## Rattus norvegicus T-cell surface glycoprotein CD4 (Cd4) [P05540]

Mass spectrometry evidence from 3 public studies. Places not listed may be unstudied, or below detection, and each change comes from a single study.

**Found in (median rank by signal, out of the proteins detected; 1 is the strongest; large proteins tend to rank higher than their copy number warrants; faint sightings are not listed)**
- thymus — #1600 of 3800 (1 study)
- spleen — #1700 of 2600 (1 study)

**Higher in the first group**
- NHE6 knockout vs wild type, in hippocampus of 8.5-month-old male rats: 2-fold (n=7)